## TCDM_02587 Uncharacterized protein in Trypanosoma cruzi

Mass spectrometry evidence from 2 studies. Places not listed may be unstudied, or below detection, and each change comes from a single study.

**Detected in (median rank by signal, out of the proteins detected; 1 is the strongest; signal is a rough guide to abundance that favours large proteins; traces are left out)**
cultured cells; #1600 of 3400 (2 studies, 1400 to 1800)

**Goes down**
metacyclic trypomastigotes vs epimastigotes [Trypanosoma cruzi Sylvio X10 metacyclic trypomastigotes purified from culture vs Trypanosoma cruzi Sylvio X10 epimastigotes from axenic culture]: 1.4-fold (n=4)
amastigotes vs epimastigotes [Trypanosoma cruzi Sylvio X10 amastigotes purified from infected H9-C2 cardiomyocyte cultures vs Trypanosoma cruzi Sylvio X10 epimastigotes from axenic culture]: 2.3-fold (n=4)
cell-derived trypomastigotes vs epimastigotes [Trypanosoma cruzi Sylvio X10 cell culture-derived trypomastigotes from infected H9-C2 cardiomyocyte cultures vs Trypanosoma cruzi Sylvio X10 epimastigotes from axenic culture]: 2.4-fold (n=4)